== Plasma proteins after pair-feeding weight loss in aged female mice with HFpEF ==

Aged female C57BL/6J mice with a heart failure with preserved ejection fraction (HFpEF)-like condition, induced by high-fat diet and angiotensin II, either had their food restricted by pair feeding to cause weight loss or were left on vehicle with free access to the diet. Plasma from the two groups was compared. Pair feeding serves as the weight-loss-only comparison for the GLP-1 receptor agonist semaglutide, which also lowers body weight.

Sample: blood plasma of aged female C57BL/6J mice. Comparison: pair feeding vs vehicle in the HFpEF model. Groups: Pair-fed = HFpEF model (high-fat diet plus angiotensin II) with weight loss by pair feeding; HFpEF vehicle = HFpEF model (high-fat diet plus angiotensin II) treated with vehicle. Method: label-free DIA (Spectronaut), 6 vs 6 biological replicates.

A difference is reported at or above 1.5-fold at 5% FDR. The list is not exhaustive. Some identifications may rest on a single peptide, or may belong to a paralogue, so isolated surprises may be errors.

Of 1277 proteins tested, none was higher and 2 lower in “Pair-fed” than in “HFpEF vehicle”.

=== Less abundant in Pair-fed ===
gene,accession,name,fold,replicates_agreeing
Nhlrc2,Q8BZW8,NHL repeat-containing protein 2,18x,3/3
C1s2,Q8CFG8,Complement C1s-1 subcomponent,3.4x,4/4

Complement C1s and NHL repeat-containing protein 2 were lower with pair feeding. NHL repeat-containing protein 2 is an intracellular protein rarely seen in plasma, so its large fold change may rest on a weak identification.